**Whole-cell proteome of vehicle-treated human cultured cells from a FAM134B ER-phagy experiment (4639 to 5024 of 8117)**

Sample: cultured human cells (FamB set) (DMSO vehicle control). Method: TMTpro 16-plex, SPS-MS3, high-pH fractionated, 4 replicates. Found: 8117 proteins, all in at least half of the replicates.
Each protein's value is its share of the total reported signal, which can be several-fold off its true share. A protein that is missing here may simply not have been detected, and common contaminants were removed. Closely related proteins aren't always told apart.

KIF18B (Kinesin-like protein KIF18B): 44 ppm; TCEAL8 (Transcription elongation factor A protein-like 8): 44 ppm; ZBTB40 (Zinc finger and BTB domain-containing protein 40): 44 ppm; ZNF385A (Zinc finger protein 385A): 44 ppm; NDUFB9 (NADH dehydrogenase [ubiquinone] 1 beta subcomplex subunit 9): 44 ppm; FKBP7 (Peptidyl-prolyl cis-trans isomerase FKBP7): 44 ppm; TMEM131 (Transmembrane protein 131): 44 ppm; ZCCHC9 (Zinc finger CCHC domain-containing protein 9): 44 ppm; MAP7D3 (MAP7 domain-containing protein 3): 44 ppm; ANKS1A (Ankyrin repeat and SAM domain-containing protein 1A): 44 ppm; NSL1 (Kinetochore-associated protein NSL1 homolog): 44 ppm; MIF (Macrophage migration inhibitory factor): 44 ppm; CHMP7 (Charged multivesicular body protein 7): 44 ppm; DGCR8 (Microprocessor complex subunit DGCR8): 44 ppm; PDE5A (cGMP-specific 3',5'-cyclic phosphodiesterase): 44 ppm; CDC123 (Translation initiation factor eIF2 assembly protein): 43 ppm; CLN5 (Bis(monoacylglycero)phosphate synthase CLN5): 43 ppm; RPIA (Ribose-5-phosphate isomerase): 43 ppm; DPAGT1 (UDP-N-acetylglucosamine--dolichyl-phosphate N-acetylglucosaminephosphotransferase): 43 ppm; TAF5L (TAF5-like RNA polymerase II p300/CBP-associated factor-associated factor 65 kDa subunit 5L): 43 ppm; KCT2 (Keratinocyte-associated transmembrane protein 2): 43 ppm; AHDC1 (Transcription factor Gibbin): 43 ppm.
LRCH2 (Leucine-rich repeat and calponin homology domain-containing protein 2): 43 ppm; RSPRY1 (RING finger and SPRY domain-containing protein 1): 43 ppm; RELCH (RAB11-binding protein RELCH): 43 ppm; SLC7A2 (Cationic amino acid transporter 2): 43 ppm; CDCA3 (Cell division cycle-associated protein 3): 43 ppm; EXOSC4 (Exosome complex component RRP41): 43 ppm; CDK16 (Cyclin-dependent kinase 16): 43 ppm; ADCK5 (Uncharacterized aarF domain-containing protein kinase 5): 43 ppm; OSBPL6 (Oxysterol-binding protein-related protein 6): 43 ppm; DNA2 (DNA replication ATP-dependent helicase/nuclease DNA2): 43 ppm; CTU2 (Cytoplasmic tRNA 2-thiolation protein 2): 43 ppm; CNPY3 (Protein canopy homolog 3): 43 ppm; TIMM17B (Mitochondrial import inner membrane translocase subunit Tim17-B): 43 ppm; HMGCR (3-hydroxy-3-methylglutaryl-coenzyme A reductase): 43 ppm; SUMO1 (Small ubiquitin-related modifier 1): 43 ppm; COG8 (Conserved oligomeric Golgi complex subunit 8): 43 ppm; DPP7 (Dipeptidyl peptidase 2): 43 ppm; R3HCC1 (R3H and coiled-coil domain-containing protein 1): 43 ppm; CARMIL2 (Capping protein, Arp2/3 and myosin-I linker protein 2): 43 ppm; KRIT1 (Krev interaction trapped protein 1): 43 ppm; RNASET2 (Ribonuclease T2): 43 ppm; N4BP1 (NEDD4-binding protein 1): 43 ppm.
PEAK1 (Inactive tyrosine-protein kinase PEAK1): 43 ppm; ABL2 (Tyrosine-protein kinase ABL2): 43 ppm; TUBB3 (Tubulin beta-3 chain): 43 ppm; CGGBP1 (CGG triplet repeat-binding protein 1): 43 ppm; ATP2C1 (Calcium-transporting ATPase type 2C member 1): 43 ppm; POLR1D (DNA-directed RNA polymerases I and III subunit RPAC2): 43 ppm; SRA1 (Steroid receptor RNA activator 1): 43 ppm; TRMU (Mitochondrial tRNA-specific 2-thiouridylase 1): 43 ppm; DUS1L (tRNA-dihydrouridine(16/17) synthase [NAD(P)(+)]-like): 43 ppm; CHST3 (Carbohydrate sulfotransferase 3): 42 ppm; WDR4 (tRNA (guanine-N(7)-)-methyltransferase non-catalytic subunit WDR4): 42 ppm; TTPAL (Alpha-tocopherol transfer protein-like): 42 ppm; LAYN (Layilin): 42 ppm; MRI1 (Methylthioribose-1-phosphate isomerase): 42 ppm; BCL2L12 (Bcl-2-like protein 12): 42 ppm; ZNF24 (Zinc finger protein 24): 42 ppm; GATD1 (Glutamine amidotransferase-like class 1 domain-containing protein 1): 42 ppm; CERT1 (Ceramide transfer protein): 42 ppm; SREBF2 (Sterol regulatory element-binding protein 2): 42 ppm; CLMN (Calmin): 42 ppm; HSCB (Iron-sulfur cluster co-chaperone protein HscB): 42 ppm; TBC1D10A (TBC1 domain family member 10A): 42 ppm.
CCS (Copper chaperone for superoxide dismutase): 42 ppm; MSRA (Mitochondrial peptide methionine sulfoxide reductase): 42 ppm; USP54 (Ubiquitin carboxyl-terminal hydrolase 54): 42 ppm; GOSR2 (Golgi SNAP receptor complex member 2): 42 ppm; TEAD3 (Transcriptional enhancer factor TEF-5): 42 ppm; NTHL1 (Endonuclease III-like protein 1): 42 ppm; NFIB (Nuclear factor 1 B-type): 42 ppm; WIPI2 (WD repeat domain phosphoinositide-interacting protein 2): 42 ppm; MED10 (Mediator of RNA polymerase II transcription subunit 10): 42 ppm; GFOD2 (Glucose-fructose oxidoreductase domain-containing protein 2): 42 ppm; TRAPPC5 (Trafficking protein particle complex subunit 5): 42 ppm; FAM83H (Protein FAM83H): 42 ppm; PPP1R9A (Neurabin-1): 42 ppm; RAD54B (DNA repair and recombination protein RAD54B): 42 ppm; KLHL11 (Kelch-like protein 11): 42 ppm; BDH1 (D-beta-hydroxybutyrate dehydrogenase, mitochondrial): 42 ppm; VAV2 (Guanine nucleotide exchange factor VAV2): 42 ppm; PPP6R2 (Serine/threonine-protein phosphatase 6 regulatory subunit 2): 42 ppm; TSEN34 (tRNA-splicing endonuclease subunit Sen34): 42 ppm; DDHD1 (Phospholipase DDHD1): 42 ppm; AP5B1 (AP-5 complex subunit beta-1): 42 ppm; LIN7C (Protein lin-7 homolog C): 42 ppm.
AUH (Methylglutaconyl-CoA hydratase, mitochondrial): 42 ppm; RBFOX2 (RNA binding protein fox-1 homolog 2): 42 ppm; ARHGAP21 (Rho GTPase-activating protein 21): 42 ppm; GABPB1 (GA-binding protein subunit beta-1): 42 ppm; TRAM1 (Translocating chain-associated membrane protein 1): 42 ppm; PARS2 (Probable proline--tRNA ligase, mitochondrial): 42 ppm; RSL24D1 (Probable ribosome biogenesis protein RLP24): 42 ppm; MAP2K7 (Dual specificity mitogen-activated protein kinase kinase 7): 42 ppm; ODF2 (Outer dense fiber protein 2): 42 ppm; CDYL2 (Chromodomain Y-like protein 2): 42 ppm; DERL1 (Derlin-1): 42 ppm; ZCCHC17 (Zinc finger CCHC domain-containing protein 17): 42 ppm; ECHDC3 (Enoyl-CoA hydratase domain-containing protein 3, mitochondrial): 42 ppm; ABI2 (Abl interactor 2): 42 ppm; NXN (Nucleoredoxin): 42 ppm; ITPRIP (Inositol 1,4,5-trisphosphate receptor-interacting protein): 42 ppm; TRIM5 (Tripartite motif-containing protein 5): 42 ppm; SLC7A1 (High affinity cationic amino acid transporter 1): 42 ppm; ATRN (Attractin): 42 ppm; LSM14A (Protein LSM14 homolog A): 42 ppm; SSR3 (Translocon-associated protein subunit gamma): 41 ppm; TMBIM6 (Bax inhibitor 1): 41 ppm.
PSMF1 (Proteasome inhibitor PI31 subunit): 41 ppm; IVNS1ABP (Influenza virus NS1A-binding protein): 41 ppm; MTHFS (5-formyltetrahydrofolate cyclo-ligase): 41 ppm; ARHGEF11 (Rho guanine nucleotide exchange factor 11): 41 ppm; ITPRID2 (Protein ITPRID2): 41 ppm; RAD51AP1 (RAD51-associated protein 1): 41 ppm; MSL1 (Male-specific lethal 1 homolog): 41 ppm; CNPY2 (Protein canopy homolog 2): 41 ppm; AK6 (Adenylate kinase isoenzyme 6): 41 ppm; FAM107B (Protein FAM107B): 41 ppm; NISCH (Nischarin): 41 ppm; IP6K1 (Inositol hexakisphosphate kinase 1): 41 ppm; DCAKD (Dephospho-CoA kinase domain-containing protein): 41 ppm; APOBEC3C (DNA dC->dU-editing enzyme APOBEC-3C): 41 ppm; CDK5 (Cyclin-dependent kinase 5): 41 ppm; AKAP10 (A-kinase anchor protein 10, mitochondrial): 41 ppm; ATG4B (Cysteine protease ATG4B): 41 ppm; MSI1 (RNA-binding protein Musashi homolog 1): 41 ppm; SYCE1 (Synaptonemal complex central element protein 1): 41 ppm; CLCN3 (H(+)/Cl(-) exchange transporter 3): 41 ppm; TEX30 (Testis-expressed protein 30): 41 ppm; GPRASP2 (G-protein coupled receptor-associated sorting protein 2): 41 ppm.
NDRG2 (Protein NDRG2): 41 ppm; RNASEH2B (Ribonuclease H2 subunit B): 41 ppm; LSM8 (U6 snRNA-associated Sm-like protein LSm8): 41 ppm; CUSTOS (Protein CUSTOS): 41 ppm; YRDC (Threonylcarbamoyl-AMP synthase): 41 ppm; PYCR3 (Pyrroline-5-carboxylate reductase 3): 41 ppm; PCYOX1L (Prenylcysteine oxidase 1-like): 41 ppm; VPS13B (Intermembrane lipid transfer protein VPS13B): 41 ppm; GSTCD (Glutathione S-transferase C-terminal domain-containing protein): 41 ppm; SOWAHC (Ankyrin repeat domain-containing protein SOWAHC): 41 ppm; CD63 (CD63 antigen): 41 ppm; RPRD1A (Regulation of nuclear pre-mRNA domain-containing protein 1A): 41 ppm; TPRKB (EKC/KEOPS complex subunit TPRKB): 41 ppm; CBLL1 (E3 ubiquitin-protein ligase Hakai): 41 ppm; SETD7 (Histone-lysine N-methyltransferase SETD7): 41 ppm; PHC1 (Polyhomeotic-like protein 1): 41 ppm; ATP7A (Copper-transporting ATPase 1): 41 ppm; NRBF2 (Nuclear receptor-binding factor 2): 41 ppm; SLC27A2 (Long-chain fatty acid transport protein 2): 41 ppm; NMI (N-myc-interactor): 41 ppm; PCBD1 (Pterin-4-alpha-carbinolamine dehydratase): 41 ppm; NHSL2 (NHS-like protein 2): 41 ppm.
CTBP1 (C-terminal-binding protein 1): 41 ppm; ACSS2 (Acetyl-coenzyme A synthetase, cytoplasmic): 41 ppm; COQ5 (2-methoxy-6-polyprenyl-1,4-benzoquinol methylase, mitochondrial): 41 ppm; POGK (Pogo transposable element with KRAB domain): 41 ppm; MTFMT (Methionyl-tRNA formyltransferase, mitochondrial): 41 ppm; PVR (Poliovirus receptor): 41 ppm; EPC1 (Enhancer of polycomb homolog 1): 41 ppm; TRMT61A (tRNA (adenine(58)-N(1))-methyltransferase catalytic subunit TRMT61A): 41 ppm; TRIML2 (Probable E3 ubiquitin-protein ligase TRIML2): 41 ppm; ATP11B (Phospholipid-transporting ATPase IF): 41 ppm; PARP12 (Protein mono-ADP-ribosyltransferase PARP12): 40 ppm; VAMP3 (Vesicle-associated membrane protein 3): 40 ppm; LAMP2 (Lysosome-associated membrane glycoprotein 2): 40 ppm; KGD4 (Alpha-ketoglutarate dehydrogenase component 4): 40 ppm; ASH1L (Histone-lysine N-methyltransferase ASH1L): 40 ppm; PPP6R1 (Serine/threonine-protein phosphatase 6 regulatory subunit 1): 40 ppm; C1orf50 (Uncharacterized protein C1orf50): 40 ppm; ATP5MF (ATP synthase F(0) complex subunit f, mitochondrial): 40 ppm; MAD2L2 (Mitotic spindle assembly checkpoint protein MAD2B): 40 ppm; TPP1 (Tripeptidyl-peptidase 1): 40 ppm; SLC16A3 (Monocarboxylate transporter 4): 40 ppm; IDH3G (Isocitrate dehydrogenase [NAD] subunit gamma, mitochondrial): 40 ppm.
PLSCR1 (Phospholipid scramblase 1): 40 ppm; B4GALT1 (Beta-1,4-galactosyltransferase 1): 40 ppm; GCFC2 (Intron Large complex component GCFC2): 40 ppm; GPATCH11 (G patch domain-containing protein 11): 40 ppm; UCHL3 (Ubiquitin carboxyl-terminal hydrolase isozyme L3): 40 ppm; FAM118B (Protein FAM118B): 40 ppm; PMM1 (Phosphomannomutase 1): 40 ppm; ARL6IP1 (ADP-ribosylation factor-like protein 6-interacting protein 1): 40 ppm; POLG2 (DNA polymerase subunit gamma-2): 40 ppm; ZNF639 (Zinc finger protein 639): 40 ppm; MINK1 (Misshapen-like kinase 1): 40 ppm; AP2S1 (AP-2 complex subunit sigma): 40 ppm; NDE1 (Nuclear distribution protein nudE homolog 1): 40 ppm; RAD17 (Cell cycle checkpoint protein RAD17): 40 ppm; FAM32A (Protein FAM32A): 40 ppm; GTPBP2 (GTP-binding protein 2): 40 ppm; CENPL (Centromere protein L): 40 ppm; PCLAF (PCNA-associated factor): 40 ppm; TAF8 (Transcription initiation factor TFIID subunit 8): 40 ppm; C9orf72 (Guanine nucleotide exchange factor C9orf72): 40 ppm; GIGYF1 (GRB10-interacting GYF protein 1): 40 ppm; C1GALT1 (Glycoprotein-N-acetylgalactosamine 3-beta-galactosyltransferase 1): 40 ppm.
ATXN3 (Ataxin-3): 40 ppm; RILPL1 (RILP-like protein 1): 40 ppm; EXOG (Nuclease EXOG, mitochondrial): 40 ppm; ALDOC (Fructose-bisphosphate aldolase C): 40 ppm; HMG20B (SWI/SNF-related matrix-associated actin-dependent regulator of chromatin subfamily E member 1-related): 40 ppm; HAUS4 (HAUS augmin-like complex subunit 4): 40 ppm; GOLGA7 (Golgin subfamily A member 7): 40 ppm; PXDN (Peroxidasin homolog): 40 ppm; ARB2A (Cotranscriptional regulator ARB2A): 40 ppm; KIAA0319L (Dyslexia-associated protein KIAA0319-like protein): 40 ppm; COX18 (Cytochrome c oxidase assembly protein COX18, mitochondrial): 40 ppm; PEA15 (Astrocytic phosphoprotein PEA-15): 40 ppm; NSUN4 (5-cytosine rRNA methyltransferase NSUN4): 40 ppm; AMFR (E3 ubiquitin-protein ligase AMFR): 40 ppm; TGFBR1 (TGF-beta receptor type-1): 40 ppm; PDZD11 (PDZ domain-containing protein 11): 40 ppm; HAUS2 (HAUS augmin-like complex subunit 2): 40 ppm; EXOSC1 (Exosome complex component CSL4): 40 ppm; GGPS1 (Geranylgeranyl pyrophosphate synthase): 40 ppm; INIP (SOSS complex subunit C): 40 ppm; SNCA (Alpha-synuclein): 39 ppm; ING1 (Inhibitor of growth protein 1): 39 ppm.
LIN28B (Protein lin-28 homolog B): 39 ppm; FCF1 (rRNA-processing protein FCF1 homolog): 39 ppm; RMDN2 (Regulator of microtubule dynamics protein 2): 39 ppm; ERCC1 (DNA excision repair protein ERCC-1): 39 ppm; ZNF143 (Zinc finger protein 143): 39 ppm; WDFY3 (WD repeat and FYVE domain-containing protein 3): 39 ppm; CIB1 (Calcium and integrin-binding protein 1): 39 ppm; ARID4A (AT-rich interactive domain-containing protein 4A): 39 ppm; POC5 (Centrosomal protein POC5): 39 ppm; MED6 (Mediator of RNA polymerase II transcription subunit 6): 39 ppm; CRABP2 (Cellular retinoic acid-binding protein 2): 39 ppm; HDAC3 (Histone deacetylase 3): 39 ppm; POLR2H (DNA-directed RNA polymerases I, II, and III subunit RPABC3): 39 ppm; ANKRD11 (Ankyrin repeat domain-containing protein 11): 39 ppm; UBE2D2 (Ubiquitin-conjugating enzyme E2 D2): 39 ppm; TMCC1 (Transmembrane and coiled-coil domains protein 1): 39 ppm; AGTRAP (Type-1 angiotensin II receptor-associated protein): 39 ppm; SLC25A32 (Solute carrier family 25 member 32): 39 ppm; ATP6V0C (V-type proton ATPase 16 kDa proteolipid subunit c): 39 ppm; CASP2 (Caspase-2): 39 ppm; FHL3 (Four and a half LIM domains protein 3): 39 ppm; COQ6 (Ubiquinone biosynthesis monooxygenase COQ6, mitochondrial): 39 ppm.
SURF1 (Surfeit locus protein 1): 39 ppm; ARG2 (Arginase-2, mitochondrial): 39 ppm; DHCR7 (7-dehydrocholesterol reductase): 39 ppm; SALL1 (Sal-like protein 1): 39 ppm; FBXL6 (F-box/LRR-repeat protein 6): 39 ppm; NEGR1 (Neuronal growth regulator 1): 39 ppm; CERS2 (Ceramide synthase 2): 39 ppm; UBTD1 (Ubiquitin domain-containing protein 1): 39 ppm; CORO2B (Coronin-2B): 39 ppm; CDK17 (Cyclin-dependent kinase 17): 39 ppm; NEIL2 (Endonuclease 8-like 2): 39 ppm; RNF25 (E3 ubiquitin-protein ligase RNF25): 39 ppm; SLC6A6 (Sodium- and chloride-dependent taurine transporter): 39 ppm; MRPL55 (Large ribosomal subunit protein mL55): 39 ppm; RTN4R (Reticulon-4 receptor): 39 ppm; ATE1 (Arginyl-tRNA--protein transferase 1): 39 ppm; HLA-B (HLA class I histocompatibility antigen, B alpha chain): 39 ppm; CDYL (Chromodomain Y-like protein): 39 ppm; SV2A (Synaptic vesicle glycoprotein 2A): 39 ppm; GOLT1B (Vesicle transport protein GOT1B): 39 ppm; DHRS7B (Dehydrogenase/reductase SDR family member 7B): 39 ppm; TRAPPC4 (Trafficking protein particle complex subunit 4): 39 ppm.
NCKIPSD (NCK-interacting protein with SH3 domain): 39 ppm; DYNC2H1 (Cytoplasmic dynein 2 heavy chain 1): 39 ppm; MET (Hepatocyte growth factor receptor): 39 ppm; DGKZ (Diacylglycerol kinase zeta): 39 ppm; DCTN6 (Dynactin subunit 6): 39 ppm; MUL1 (Mitochondrial ubiquitin ligase activator of NFKB 1): 39 ppm; CCDC59 (Thyroid transcription factor 1-associated protein 26): 39 ppm; SENP5 (Sentrin-specific protease 5): 39 ppm; ASS1 (Argininosuccinate synthase): 39 ppm; SMIM20 (Small integral membrane protein 20): 39 ppm; SFXN2 (Sideroflexin-2): 38 ppm; CRIP2 (Cysteine-rich protein 2): 38 ppm; SSU72 (RNA polymerase II subunit A C-terminal domain phosphatase SSU72): 38 ppm; SYNJ2BP (Synaptojanin-2-binding protein): 38 ppm; SLC37A4 (Glucose-6-phosphate exchanger SLC37A4): 38 ppm; SFMBT1 (Scm-like with four MBT domains protein 1): 38 ppm; SRC (Proto-oncogene tyrosine-protein kinase Src): 38 ppm; ZNF618 (Zinc finger protein 618): 38 ppm; WIPF2 (WAS/WASL-interacting protein family member 2): 38 ppm; GPX4 (Phospholipid hydroperoxide glutathione peroxidase GPX4): 38 ppm; KLHL5 (Kelch-like protein 5): 38 ppm; SNX30 (Sorting nexin-30): 38 ppm.
HAUS3 (HAUS augmin-like complex subunit 3): 38 ppm; BLTP1 (Bridge-like lipid transfer protein family member 1): 38 ppm; SBF2 (Myotubularin-related protein 13): 38 ppm; NPR2 (Atrial natriuretic peptide receptor 2): 38 ppm; HYPK (Huntingtin-interacting protein K): 38 ppm; TOP1MT (DNA topoisomerase I, mitochondrial): 38 ppm; POLR2L (DNA-directed RNA polymerases I, II, and III subunit RPABC5): 38 ppm; C1GALT1C1 (C1GALT1-specific chaperone 1): 38 ppm; COMMD7 (COMM domain-containing protein 7): 38 ppm; TRAPPC8 (Trafficking protein particle complex subunit 8): 38 ppm; TRAPPC9 (Trafficking protein particle complex subunit 9): 38 ppm; MCRIP1 (Mapk-regulated corepressor-interacting protein 1): 38 ppm; CLASRP (CLK4-associating serine/arginine rich protein): 38 ppm; ELOVL1 (Very long chain fatty acid elongase 1): 38 ppm; MKRN2 (E3 ubiquitin-protein ligase makorin-2): 38 ppm; GINS2 (DNA replication complex GINS protein PSF2): 38 ppm; ZNHIT2 (Zinc finger HIT domain-containing protein 2): 38 ppm; DPCD (Protein DPCD): 38 ppm; RHOB (Rho-related GTP-binding protein RhoB): 38 ppm; JADE2 (E3 ubiquitin-protein ligase Jade-2): 38 ppm; DLGAP4 (Disks large-associated protein 4): 38 ppm; PRR14L (Protein PRR14L): 38 ppm.
ALDH3B1 (Aldehyde dehydrogenase family 3 member B1): 38 ppm; ZC3H3 (Zinc finger CCCH domain-containing protein 3): 38 ppm; TUBB4A (Tubulin beta-4A chain): 38 ppm; MRPL43 (Large ribosomal subunit protein mL43): 38 ppm; ARHGAP10 (Rho GTPase-activating protein 10): 38 ppm; HAUS5 (HAUS augmin-like complex subunit 5): 38 ppm; DAXX (Death domain-associated protein 6): 38 ppm; ALPP (Alkaline phosphatase, placental type): 38 ppm; FGFR1 (Fibroblast growth factor receptor 1): 38 ppm; LATS1 (Serine/threonine-protein kinase LATS1): 38 ppm; TAF1C (TATA box-binding protein-associated factor RNA polymerase I subunit C): 38 ppm; SEMA4C (Semaphorin-4C): 38 ppm; MRPS14 (Small ribosomal subunit protein uS14m): 38 ppm; CADM4 (Cell adhesion molecule 4): 37 ppm; ISCA2 (Iron-sulfur cluster assembly 2 homolog, mitochondrial): 37 ppm; C1orf52 (UPF0690 protein C1orf52): 37 ppm; FBXO38 (F-box only protein 38): 37 ppm; P3H2 (Prolyl 3-hydroxylase 2): 37 ppm; FARP1 (FERM, ARHGEF and pleckstrin domain-containing protein 1): 37 ppm; SH3BGRL3 (SH3 domain-binding glutamic acid-rich-like protein 3): 37 ppm; MRPS33 (Small ribosomal subunit protein mS33): 37 ppm; GAP43 (Neuromodulin): 37 ppm.
SLC1A4 (Neutral amino acid transporter A): 37 ppm; PKP3 (Plakophilin-3): 37 ppm; STX16 (Syntaxin-16): 37 ppm; FTSJ1 (tRNA (cytidine(32)/guanosine(34)-2'-O)-methyltransferase): 37 ppm; LHPP (Phospholysine phosphohistidine inorganic pyrophosphate phosphatase): 37 ppm; NCEH1 (Neutral cholesterol ester hydrolase 1): 37 ppm; PANK2 (Pantothenate kinase 2, mitochondrial): 37 ppm; NPAT (Protein NPAT): 37 ppm; H6PD (GDH/6PGL endoplasmic bifunctional protein): 37 ppm; GALNT1 (Polypeptide N-acetylgalactosaminyltransferase 1): 37 ppm; LSM3 (U6 snRNA-associated Sm-like protein LSm3): 37 ppm; GLT8D1 (Glycosyltransferase 8 domain-containing protein 1): 37 ppm; MOCS3 (Adenylyltransferase and sulfurtransferase MOCS3): 37 ppm; SHKBP1 (SH3KBP1-binding protein 1): 37 ppm; TOR1B (Torsin-1B): 37 ppm; SLC29A1 (Equilibrative nucleoside transporter 1): 37 ppm; ANKIB1 (Ankyrin repeat and IBR domain-containing protein 1): 37 ppm; BID (BH3-interacting domain death agonist): 37 ppm; TRABD (TraB domain-containing protein): 37 ppm; DCTN5 (Dynactin subunit 5): 37 ppm; ELFN2 (Protein phosphatase 1 regulatory subunit 29): 37 ppm; ATG5 (Autophagy protein 5): 37 ppm.
STAMBPL1 (AMSH-like protease): 37 ppm; DENND11 (DENN domain-containing protein 11): 37 ppm; RIMKLB (Beta-citrylglutamate synthase B): 37 ppm; UCK2 (Uridine-cytidine kinase 2): 37 ppm; UBE2G2 (Ubiquitin-conjugating enzyme E2 G2): 37 ppm; MRGBP (MRG/MORF4L-binding protein): 37 ppm; RPE (Ribulose-phosphate 3-epimerase): 37 ppm; ALG8 (Dolichyl pyrophosphate Glc1Man9GlcNAc2 alpha-1,3-glucosyltransferase): 37 ppm; POLE3 (DNA polymerase epsilon subunit 3): 37 ppm; EPM2AIP1 (EPM2A-interacting protein 1): 37 ppm; DAP (Death-associated protein 1): 37 ppm; SIL1 (Nucleotide exchange factor SIL1): 37 ppm; CENPT (Centromere protein T): 37 ppm; PHF8 (Histone lysine demethylase PHF8): 37 ppm; PLPP1 (Phospholipid phosphatase 1): 37 ppm; HINT2 (Adenosine 5'-monophosphoramidase HINT2): 37 ppm; EML3 (Echinoderm microtubule-associated protein-like 3): 37 ppm; MALSU1 (Mitochondrial assembly of ribosomal large subunit protein 1): 37 ppm; TMEM167B (Protein kish-B): 37 ppm; USP25 (Ubiquitin carboxyl-terminal hydrolase 25): 37 ppm; MTO1 (5-taurinomethyluridine-[tRNA] synthase subunit MTO1, mitochondrial): 37 ppm; EPCAM (Epithelial cell adhesion molecule): 37 ppm.
CSGALNACT2 (Chondroitin sulfate N-acetylgalactosaminyltransferase 2): 37 ppm; LYRM4 (LYR motif-containing protein 4): 37 ppm; CIR1 (Corepressor interacting with RBPJ 1): 37 ppm; FBXL20 (F-box/LRR-repeat protein 20): 37 ppm; NUBP2 (Cytosolic Fe-S cluster assembly factor NUBP2): 37 ppm; RNF113A (E3 ubiquitin-protein ligase RNF113A): 37 ppm; MED29 (Mediator of RNA polymerase II transcription subunit 29): 37 ppm; USP6NL (USP6 N-terminal-like protein): 36 ppm; LPCAT4 (Lysophospholipid acyltransferase LPCAT4): 36 ppm; SERINC3 (Serine incorporator 3): 36 ppm; PCDHB11 (Protocadherin beta-11): 36 ppm; SMURF2 (E3 ubiquitin-protein ligase SMURF2): 36 ppm.